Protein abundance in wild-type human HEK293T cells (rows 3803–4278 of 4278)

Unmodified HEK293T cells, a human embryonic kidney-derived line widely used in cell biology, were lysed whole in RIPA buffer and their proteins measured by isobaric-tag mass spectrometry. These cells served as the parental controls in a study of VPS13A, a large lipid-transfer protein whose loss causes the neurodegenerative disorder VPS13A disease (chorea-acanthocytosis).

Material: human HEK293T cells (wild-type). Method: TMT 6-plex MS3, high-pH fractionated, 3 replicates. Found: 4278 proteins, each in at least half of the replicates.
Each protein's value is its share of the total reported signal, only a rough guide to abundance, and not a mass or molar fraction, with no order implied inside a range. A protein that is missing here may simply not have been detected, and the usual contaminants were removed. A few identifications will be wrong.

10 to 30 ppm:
gene	name
ACSF3	Malonate--CoA ligase ACSF3, mitochondrial
AKT1S1	Proline-rich AKT1 substrate 1
AKT3	RAC-gamma serine/threonine-protein kinase
ANKMY2	Ankyrin repeat and MYND domain-containing protein 2
ARGLU1	Arginine and glutamate-rich protein 1
ARID1B	AT-rich interactive domain-containing protein 1B
ATF1	Cyclic AMP-dependent transcription factor ATF-1
ATP6V0A2	V-type proton ATPase 116 kDa subunit a 2
ATR	Serine/threonine-protein kinase ATR
ATRIP	ATR-interacting protein
B3GAT3	Galactosylgalactosylxylosylprotein 3-beta-glucuronosyltransferase 3
BAG4	BAG family molecular chaperone regulator 4
BRAT1	Integrator complex assembly factor BRAT1
C19orf47	Uncharacterized protein C19orf47
CAND2	Cullin-associated NEDD8-dissociated protein 2
CCDC28A	Coiled-coil domain-containing protein 28A
CCDC93	Coiled-coil domain-containing protein 93
CEP131	Centrosomal protein of 131 kDa
CEP350	Centrosome-associated protein 350
CEP85	Centrosomal protein of 85 kDa
CERS5	Ceramide synthase 5
CHD3	Chromodomain-helicase-DNA-binding protein 3
CHMP6	Charged multivesicular body protein 6
CHUK	Inhibitor of nuclear factor kappa-B kinase subunit alpha
COG4	Conserved oligomeric Golgi complex subunit 4
COG6	Conserved oligomeric Golgi complex subunit 6
COMMD4	COMM domain-containing protein 4
COQ7	NADPH-dependent 3-demethoxyubiquinone 3-hydroxylase, mitochondrial
CRABP2	Cellular retinoic acid-binding protein 2
DDT	D-dopachrome decarboxylase
DEGS1	Sphingolipid delta(4)-desaturase DES1
DESI1	Desumoylating isopeptidase 1
DIAPH2	Protein diaphanous homolog 2
DNAJB14	DnaJ homolog subfamily B member 14
DTNA	Dystrobrevin alpha
EHMT2	Histone-lysine N-methyltransferase EHMT2
EIF2AK4	eIF-2-alpha kinase GCN2
EMB	Embigin
EML1	Echinoderm microtubule-associated protein-like 1
EPS15	Epidermal growth factor receptor substrate 15
ERMP1	Endoplasmic reticulum metallopeptidase 1
FBXO3	F-box only protein 3
FBXO5	F-box only protein 5
FBXW11	F-box/WD repeat-containing protein 11
FIGNL1	Fidgetin-like protein 1
GAA	Lysosomal alpha-glucosidase
GATD1	Glutamine amidotransferase-like class 1 domain-containing protein 1
GCAT	2-amino-3-ketobutyrate coenzyme A ligase, mitochondrial
GGCX	Vitamin K-dependent gamma-carboxylase
GJA1	Gap junction alpha-1 protein
GNA13	Guanine nucleotide-binding protein subunit alpha-13
GNB1L	Guanine nucleotide-binding protein subunit beta-like protein 1
GPATCH11	G patch domain-containing protein 11
GPR180	Integral membrane protein GPR180
GRIPAP1	GRIP1-associated protein 1
GRK6	G protein-coupled receptor kinase 6
GTF2H2	General transcription factor IIH subunit 2
HAUS5	HAUS augmin-like complex subunit 5
HAUS8	HAUS augmin-like complex subunit 8
HDGFL3	Hepatoma-derived growth factor-related protein 3
HEATR5B	HEAT repeat-containing protein 5B
HMMR	Hyaluronan mediated motility receptor
HPCAL1	Hippocalcin-like protein 1
IMP3	U3 small nucleolar ribonucleoprotein protein IMP3
INTS9	Integrator complex subunit 9
IQCB1	IQ calmodulin-binding motif-containing protein 1
ITPRID2	Protein ITPRID2
KDM2A	Lysine-specific demethylase 2A
KDM5A	Lysine-specific demethylase 5A
KIF3A	Kinesin-like protein KIF3A
KNL1	Outer kinetochore KNL1 complex subunit KNL1
KPNA5	Importin subunit alpha-6
KRAS	GTPase KRas
KRT18	Keratin, type I cytoskeletal 18
LAMC1	Laminin subunit gamma-1
LCP1	Plastin-2
LEMD2	LEM domain-containing protein 2
LNPEP	Leucyl-cystinyl aminopeptidase
LRCH4	Leucine-rich repeat and calponin homology domain-containing protein 4
LRRC57	Leucine-rich repeat-containing protein 57
LZIC	Protein LZIC
MAPK8	Mitogen-activated protein kinase 8
MDP1	Magnesium-dependent phosphatase 1
MEAK7	MTOR-associated protein MEAK7
MFF	Mitochondrial fission factor
MOCS2	Molybdopterin synthase catalytic subunit
MPG	DNA-3-methyladenine glycosylase
MRFAP1	MORF4 family-associated protein 1
MRPL35	Large ribosomal subunit protein bL35m
MTFP1	Mitochondrial fission process protein 1
NCAM1	Neural cell adhesion molecule 1
NCOR1	Nuclear receptor corepressor 1
NDE1	Nuclear distribution protein nudE homolog 1
NDUFAF1	Complex I intermediate-associated protein 30, mitochondrial
NDUFC2	NADH dehydrogenase [ubiquinone] 1 subunit C2
NET1	Neuroepithelial cell-transforming gene 1 protein
NIPSNAP1	Protein NipSnap homolog 1
NOP53	Ribosome biogenesis protein NOP53
NOP9	Nucleolar protein 9
NSUN5	28S rRNA (cytosine-C(5))-methyltransferase
NUDT19	Acyl-coenzyme A diphosphatase NUDT19
NUMB	Protein numb homolog
ORC5	Origin recognition complex subunit 5
OTUD6B	Deubiquitinase OTUD6B
PARG	Poly(ADP-ribose) glycohydrolase
PCF11	Pre-mRNA cleavage complex 2 protein Pcf11
PDPK1	3-phosphoinositide-dependent protein kinase 1
PDZD11	PDZ domain-containing protein 11
PGAM4	Probable phosphoglycerate mutase 4
PGK2	Phosphoglycerate kinase 2
PIR	Pirin
PKN1	Serine/threonine-protein kinase N1
PLA2G4A	Cytosolic phospholipase A2
PLCB3	1-phosphatidylinositol 4,5-bisphosphate phosphodiesterase beta-3
PLCL2	Inactive phospholipase C-like protein 2
PNPO	Pyridoxine-5'-phosphate oxidase
POLR2D	DNA-directed RNA polymerase II subunit RPB4
PPP1R14B	Protein phosphatase 1 regulatory subunit 14B
PPP2R2D	Serine/threonine-protein phosphatase 2A 55 kDa regulatory subunit B delta isoform
PPP3CB	Serine/threonine-protein phosphatase 2B catalytic subunit beta isoform
PRKAR2B	cAMP-dependent protein kinase type II-beta regulatory subunit
PTGFRN	Prostaglandin F2 receptor negative regulator
PTTG1	Securin
PURB	Transcriptional regulator protein Pur-beta
RABAC1	Prenylated Rab acceptor protein 1
RABGAP1L	Rab GTPase-activating protein 1-like
RANBP9	Ran-binding protein 9
RAP2B	Ras-related protein Rap-2b
RBFOX2	RNA binding protein fox-1 homolog 2
RBM41	RNA-binding protein 41
RBM5	RNA-binding protein 5
RCC1L	RCC1-like G exchanging factor-like protein
RELCH	RAB11-binding protein RELCH
RFX1	MHC class II regulatory factor RFX1
RIMOC1	RAB7A-interacting MON1-CCZ1 complex subunit 1
RNASET2	Ribonuclease T2
RNF25	E3 ubiquitin-protein ligase RNF25
RPUSD2	Pseudouridylate synthase RPUSD2
RRM2B	Ribonucleoside-diphosphate reductase subunit M2 B
RSRC2	Arginine/serine-rich coiled-coil protein 2
RWDD4	RWD domain-containing protein 4
SAMD11	Sterile alpha motif domain-containing protein 11
SCAMP4	Secretory carrier-associated membrane protein 4
SCARB2	Lysosome membrane protein 2
SDF2	Stromal cell-derived factor 2
SENP3	Sentrin-specific protease 3
SENP8	Sentrin-specific protease 8
SEPTIN8	Septin-8
SERINC1	Serine incorporator 1
SETD1A	Histone-lysine N-methyltransferase SETD1A
SFT2D3	Vesicle transport protein SFT2C
SFXN4	Sideroflexin-4
SLC25A15	Mitochondrial ornithine transporter 1
SLC30A6	Zinc transporter 6
SLC38A2	Sodium-coupled neutral amino acid symporter 2
SLC39A6	Zinc transporter ZIP6
SLC4A7	Sodium bicarbonate cotransporter 3
SMAD3	Mothers against decapentaplegic homolog 3
SMC1B	Structural maintenance of chromosomes protein 1B
SMYD3	Histone-lysine N-methyltransferase SMYD3
SPATS2L	SPATS2-like protein
SPRTN	DNA-dependent metalloprotease SPRTN
STAT5B	Signal transducer and activator of transcription 5B
STK24	Serine/threonine-protein kinase 24
STK39	STE20/SPS1-related proline-alanine-rich protein kinase
SYPL1	Synaptophysin-like protein 1
TAF4	Transcription initiation factor TFIID subunit 4
TAF7	Transcription initiation factor TFIID subunit 7
TAF8	Transcription initiation factor TFIID subunit 8
TAOK1	Serine/threonine-protein kinase TAO1
TBC1D13	TBC1 domain family member 13
TFB2M	Dimethyladenosine transferase 2, mitochondrial
TFCP2	Alpha-globin transcription factor CP2
TIMMDC1	Complex I assembly factor TIMMDC1, mitochondrial
TMEM192	Transmembrane protein 192
TMSB15B	Thymosin beta-15B
TNRC6A	Trinucleotide repeat-containing gene 6A protein
TP53RK	EKC/KEOPS complex subunit TP53RK
TRAF3IP1	TRAF3-interacting protein 1
TRAPPC12	Trafficking protein particle complex subunit 12
TRIP11	Thyroid receptor-interacting protein 11
TRIP4	Activating signal cointegrator 1
TRMT112	Multifunctional methyltransferase subunit TRM112-like protein
TSC22D3	TSC22 domain family protein 3
TUT4	Terminal uridylyltransferase 4
UBE3A	Ubiquitin-protein ligase E3A
UCKL1	Uridine-cytidine kinase-like 1
UQCC2	Ubiquinol-cytochrome c reductase complex assembly factor 2
USP1	Ubiquitin carboxyl-terminal hydrolase 1
USP34	Ubiquitin carboxyl-terminal hydrolase 34
VPS13C	Intermembrane lipid transfer protein VPS13C
XPNPEP3	Xaa-Pro aminopeptidase 3
YIPF3	Protein YIPF3
YJU2	Splicing factor YJU2
YRDC	Threonylcarbamoyl-AMP synthase
ZBED1	E3 SUMO-protein ligase ZBED1
ZC3H13	Zinc finger CCCH domain-containing protein 13
ZC3H7B	Zinc finger CCCH domain-containing protein 7B
ZFC3H1	Zinc finger C3H1 domain-containing protein
ZFP91	E3 ubiquitin-protein ligase ZFP91
ZNF197	Zinc finger protein 197
ZNF609	Zinc finger protein 609
ZNF724	Zinc finger protein 724
ZNF836	Zinc finger protein 836

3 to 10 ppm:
gene name	name
AAK1	AP2-associated protein kinase 1
ABHD6	Monoacylglycerol lipase ABHD6
ABI2	Abl interactor 2
ACADS	Short-chain specific acyl-CoA dehydrogenase, mitochondrial
ACTBL2	Beta-actin-like protein 2
ADAM9	Disintegrin and metalloproteinase domain-containing protein 9
AGTPBP1	Cytosolic carboxypeptidase 1
AKAP11	A-kinase anchor protein 11
AKAP9	A-kinase anchor protein 9
ALG9	Alpha-1,2-mannosyltransferase ALG9
ALKBH1	Nucleic acid dioxygenase ALKBH1
ALKBH2	DNA oxidative demethylase ALKBH2
AP3S2	AP-3 complex subunit sigma-2
APTX	Aprataxin
ARHGAP35	Rho GTPase-activating protein 35
ARPIN	Arpin
ARRB1	Beta-arrestin-1
ASAH1	Acid ceramidase
ASCC2	Activating signal cointegrator 1 complex subunit 2
ASNSD1	Asparagine synthetase domain-containing protein 1
ATP2B4	Plasma membrane calcium-transporting ATPase 4
BAX	Apoptosis regulator BAX
BCL2L12	Bcl-2-like protein 12
BLOC1S1	Biogenesis of lysosome-related organelles complex 1 subunit 1
BLOC1S6	Biogenesis of lysosome-related organelles complex 1 subunit 6
C17orf75	Protein Njmu-R1
CASKIN2	Caskin-2
CCDC97	Coiled-coil domain-containing protein 97
CCNH	Cyclin-H
CDC7	Cell division cycle 7-related protein kinase
CDCA7L	Cell division cycle-associated 7-like protein
CDH2	Cadherin-2
CELF2	CUGBP Elav-like family member 2
CENPE	Centromere-associated protein E
CEP170B	Centrosomal protein of 170 kDa protein B
CLSPN	Claspin
CNOT4	CCR4-NOT transcription complex subunit 4
CNOT7	CCR4-NOT transcription complex subunit 7
COG7	Conserved oligomeric Golgi complex subunit 7
COMMD2	COMM domain-containing protein 2
COX20	Cytochrome c oxidase assembly protein COX20, mitochondrial
CPPED1	Serine/threonine-protein phosphatase CPPED1
CRIP2	Cysteine-rich protein 2
CUTA	Protein CutA
DDHD1	Phospholipase DDHD1
DERL1	Derlin-1
DFFB	DNA fragmentation factor subunit beta
DHODH	Dihydroorotate dehydrogenase (quinone), mitochondrial
DMD	Dystrophin
DNAJB4	DnaJ homolog subfamily B member 4
DNAJC1	DnaJ homolog subfamily C member 1
DNM3	Dynamin-3
DOCK11	Dedicator of cytokinesis protein 11
DPY19L1	Protein C-mannosyl-transferase DPY19L1
EMSY	BRCA2-interacting transcriptional repressor EMSY
EPB41L1	Band 4.1-like protein 1
ERCC1	DNA excision repair protein ERCC-1
ERI1	3'-5' exoribonuclease 1
ESPL1	Separin
EXO1	Exonuclease 1
FASTKD1	FAST kinase domain-containing protein 1, mitochondrial
FBXO7	F-box only protein 7
FCHO2	F-BAR domain only protein 2
FOXRED1	FAD-dependent oxidoreductase domain-containing protein 1
FRG1	Protein FRG1
FRYL	Protein furry homolog-like
FUCA1	Tissue alpha-L-fucosidase
GALT	Galactose-1-phosphate uridylyltransferase
GDAP1	Ganglioside-induced differentiation-associated protein 1
GLCCI1	Glucocorticoid-induced transcript 1 protein
GNAI1	Guanine nucleotide-binding protein G(i) subunit alpha-1
GNAQ	Guanine nucleotide-binding protein G(q) subunit alpha
GOLPH3L	Golgi phosphoprotein 3-like
GPN3	GPN-loop GTPase 3
GUK1	Guanylate kinase
HECTD3	E3 ubiquitin-protein ligase HECTD3
HERC4	Probable E3 ubiquitin-protein ligase HERC4
HOMER1	Homer protein homolog 1
HOOK3	Protein Hook homolog 3
HSP90AA4P	Putative heat shock protein HSP 90-alpha A4
HSP90AA5P	Putative heat shock protein HSP 90-alpha A5
IFIT5	Interferon-induced protein with tetratricopeptide repeats 5
IFT74	Intraflagellar transport protein 74 homolog
INF2	Inverted formin-2
INPPL1	Phosphatidylinositol 3,4,5-trisphosphate 5-phosphatase 2
IRAK1	Interleukin-1 receptor-associated kinase 1
ISOC2	Isochorismatase domain-containing protein 2
ITPK1	Inositol-tetrakisphosphate 1-kinase
KAT6A	Histone acetyltransferase KAT6A
KDM2B	Lysine-specific demethylase 2B
KIAA2013	Uncharacterized protein KIAA2013
KIDINS220	Kinase D-interacting substrate of 220 kDa
KIF1C	Kinesin-like protein KIF1C
KLC4	Kinesin light chain 4
KRT8	Keratin, type II cytoskeletal 8
LAMTOR5	Ragulator complex protein LAMTOR5
LIN7A	Protein lin-7 homolog A
LLGL1	Lethal(2) giant larvae protein homolog 1
LMAN2L	VIP36-like protein
LRATD2	Protein LRATD2
LSM1	U6 snRNA-associated Sm-like protein LSm1
LSM5	U6 snRNA-associated Sm-like protein LSm5
LZTR1	Leucine-zipper-like transcriptional regulator 1
MAD2L1BP	MAD2L1-binding protein
MAPKAPK3	MAP kinase-activated protein kinase 3
MAPRE3	Microtubule-associated protein RP/EB family member 3
MARS2	Methionine--tRNA ligase, mitochondrial
MED12	Mediator of RNA polymerase II transcription subunit 12
MED17	Mediator of RNA polymerase II transcription subunit 17
MED4	Mediator of RNA polymerase II transcription subunit 4
MGARP	Protein MGARP
MINK1	Misshapen-like kinase 1
MIS12	Protein MIS12 homolog
MKNK1	MAP kinase-interacting serine/threonine-protein kinase 1
MPLKIP	M-phase-specific PLK1-interacting protein
MRPL32	Large ribosomal subunit protein bL32m
MRPL42	Large ribosomal subunit protein mL42
MRPS14	Small ribosomal subunit protein uS14m
MYO18A	Unconventional myosin-XVIIIa
NAA40	N-alpha-acetyltransferase 40
NARS2	Asparaginyl-tRNA synthetase
NCAPH2	Condensin-2 complex subunit H2
NCOR2	Nuclear receptor corepressor 2
NDUFAF7	Protein arginine methyltransferase NDUFAF7, mitochondrial
NELFCD	Negative elongation factor C/D
NF1	Neurofibromin
NHERF2	Na(+)/H(+) exchange regulatory cofactor NHE-RF2
NME2P1	Putative nucleoside diphosphate kinase
NOA1	Nitric oxide-associated protein 1
NOMO1	BOS complex subunit NOMO1
NOTCH2	Neurogenic locus notch homolog protein 2
NOVA1	RNA-binding protein Nova-1
NPAT	Protein NPAT
NR2F2	COUP transcription factor 2
NRDE2	Nuclear exosome regulator NRDE2
NSD1	Histone-lysine N-methyltransferase, H3 lysine-36 specific
NSMCE4A	Non-structural maintenance of chromosomes element 4 homolog A
NT5DC3	5'-nucleotidase domain-containing protein 3
NUBP2	Cytosolic Fe-S cluster assembly factor NUBP2
NUDT4	Diphosphoinositol polyphosphate phosphohydrolase 2
OPA3	Optic atrophy 3 protein
P4HA2	Prolyl 4-hydroxylase subunit alpha-2
PARVA	Alpha-parvin
PCYT2	Ethanolamine-phosphate cytidylyltransferase
PDK3	[Pyruvate dehydrogenase (acetyl-transferring)] kinase isozyme 3, mitochondrial
PDRG1	p53 and DNA damage-regulated protein 1
PEX1	Peroxisomal ATPase PEX1
PEX5	Peroxisomal targeting signal 1 receptor
PFKFB2	6-phosphofructo-2-kinase/fructose-2,6-bisphosphatase 2
PHKG2	Phosphorylase b kinase gamma catalytic chain, liver/testis isoform
PIP4P1	Type 1 phosphatidylinositol 4,5-bisphosphate 4-phosphatase
PJA1	E3 ubiquitin-protein ligase Praja-1
PKLR	Pyruvate kinase PKLR
PML	Protein PML
PODXL2	Podocalyxin-like protein 2
POM121	Nuclear envelope pore membrane protein POM 121
PPM1A	Protein phosphatase 1A
PPP2CA	Serine/threonine-protein phosphatase 2A catalytic subunit alpha isoform
PPP2R5C	Serine/threonine-protein phosphatase 2A 56 kDa regulatory subunit gamma isoform
PPP3CC	Serine/threonine-protein phosphatase 2B catalytic subunit gamma isoform
PRKACB	cAMP-dependent protein kinase catalytic subunit beta
PRMT7	Protein arginine N-methyltransferase 7
PRMT9	Protein arginine N-methyltransferase 9
PRORP	Mitochondrial ribonuclease P catalytic subunit
PRPF39	Pre-mRNA-processing factor 39
PRR12	Proline-rich protein 12
PSMG2	Proteasome assembly chaperone 2
PTK2	Focal adhesion kinase 1
PWWP2A	PWWP domain-containing protein 2A
QNG1	Queuosine 5'-phosphate N-glycosylase/hydrolase
QPRT	Nicotinate-nucleotide pyrophosphorylase [carboxylating]
RAB11A	Ras-related protein Rab-11A
RAB3D	Ras-related protein Rab-3D
RAD51C	DNA repair protein RAD51 homolog 3
RAD54B	DNA repair and recombination protein RAD54B
RAF1	RAF proto-oncogene serine/threonine-protein kinase
RANBP6	Ran-binding protein 6
RASA1	Ras GTPase-activating protein 1
RASAL2	Ras GTPase-activating protein nGAP
RBSN	Rabenosyn-5
REL	Proto-oncogene c-Rel
RHOB	Rho-related GTP-binding protein RhoB
RIPK1	Receptor-interacting serine/threonine-protein kinase 1
RPL36AL	Ribosomal protein eL42-like
RPP40	Ribonuclease P protein subunit p40
RPS19BP1	Active regulator of SIRT1
RPS27L	Ribosomal protein eS27-like
RSBN1	Lysine-specific demethylase 9
SAMD1	Sterile alpha motif domain-containing protein 1
SARM1	NAD(+) hydrolase SARM1
SCLY	Selenocysteine lyase
SELENBP1	Methanethiol oxidase
SHKBP1	SH3KBP1-binding protein 1
SIMC1	SUMO-interacting motif-containing protein 1
SLC25A20	Mitochondrial carnitine/acylcarnitine carrier protein
SLC25A4	ADP/ATP translocase 1
SLC27A4	Long-chain fatty acid transport protein 4
SLC29A1	Equilibrative nucleoside transporter 1
SLC35B2	Adenosine 3'-phospho 5'-phosphosulfate transporter 1
SLC35F6	Solute carrier family 35 member F6
SLC7A1	High affinity cationic amino acid transporter 1
SMAD4	Mothers against decapentaplegic homolog 4
SMAP1	Stromal membrane-associated protein 1
SMG7	Nonsense-mediated mRNA decay factor SMG7
SNRNP27	U4/U6.U5 small nuclear ribonucleoprotein 27 kDa protein
SNTB1	Beta-1-syntrophin
SPAG7	Sperm-associated antigen 7
SPINDOC	Spindlin interactor and repressor of chromatin-binding protein
SRPK2	SRSF protein kinase 2
STIM2	Stromal interaction molecule 2
STOM	Stomatin
STX5	Syntaxin-5
STXBP6	Syntaxin-binding protein 6
SUMF2	Inactive C-alpha-formylglycine-generating enzyme 2
TAF5L	TAF5-like RNA polymerase II p300/CBP-associated factor-associated factor 65 kDa subunit 5L
TAF9	Transcription initiation factor TFIID subunit 9
TBCC	Tubulin-specific chaperone C
THADA	tRNA (32-2'-O)-methyltransferase regulator THADA
THNSL1	Threonine synthase-like 1
TLK2	Serine/threonine-protein kinase tousled-like 2
TMEM65	Transmembrane protein 65
TMSB10	Thymosin beta-10
TOM1	Target of Myb1 membrane trafficking protein
TRIM26	Tripartite motif-containing protein 26
TRMT10A	tRNA methyltransferase 10 homolog A
TST	Thiosulfate sulfurtransferase
TTYH3	Protein tweety homolog 3
UBAC1	Ubiquitin-associated domain-containing protein 1
UBE2B	Ubiquitin-conjugating enzyme E2 B
UBE2L5	Ubiquitin-conjugating enzyme E2 L5
UBN2	Ubinuclein-2
USP22	Ubiquitin carboxyl-terminal hydrolase 22
USP28	Ubiquitin carboxyl-terminal hydrolase 28
USP36	Ubiquitin carboxyl-terminal hydrolase 36
VAMP3	Vesicle-associated membrane protein 3
VPS33B	Vacuolar protein sorting-associated protein 33B
VPS36	Vacuolar protein-sorting-associated protein 36
WASF1	Actin-binding protein WASF1
WASL	Actin nucleation-promoting factor WASL
WFS1	Wolframin
WRN	Bifunctional 3'-5' exonuclease/ATP-dependent helicase WRN
XRCC4	DNA repair protein XRCC4
ZCCHC7	Zinc finger CCHC domain-containing protein 7
ZFHX4	Zinc finger homeobox protein 4
ZNF101	Zinc finger protein 101
ZNF593	Zinc finger protein 593
ZNF768	Zinc finger protein 768

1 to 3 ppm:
gene	description
ACTR6	Actin-related protein 6
ARFGEF1	Brefeldin A-inhibited guanine nucleotide-exchange protein 1
ATL1	Atlastin-1
ATP2C1	Calcium-transporting ATPase type 2C member 1
CHD7	Chromodomain-helicase-DNA-binding protein 7
GTF2A1	Transcription initiation factor IIA subunit 1
HIF1AN	Hypoxia-inducible factor 1-alpha inhibitor
KIF7	Kinesin-like protein KIF7
MAOA	Amine oxidase [flavin-containing] A
MBD2	Methyl-CpG-binding domain protein 2
MFN1	Mitofusin-1
MINPP1	Multiple inositol polyphosphate phosphatase 1
MT-ND5	NADH-ubiquinone oxidoreductase chain 5
OIP5	Protein Mis18-beta
PAAF1	Proteasomal ATPase-associated factor 1
PCBP4	Poly(rC)-binding protein 4
QSER1	Glutamine and serine-rich protein 1
RHOC	Rho-related GTP-binding protein RhoC
RMC1	Regulator of MON1-CCZ1 complex
SATB1	DNA-binding protein SATB1
SELENOF	Selenoprotein F
SHOC2	Leucine-rich repeat protein SHOC-2
STX10	Syntaxin-10
STXBP2	Syntaxin-binding protein 2
YY1AP1	YY1-associated protein 1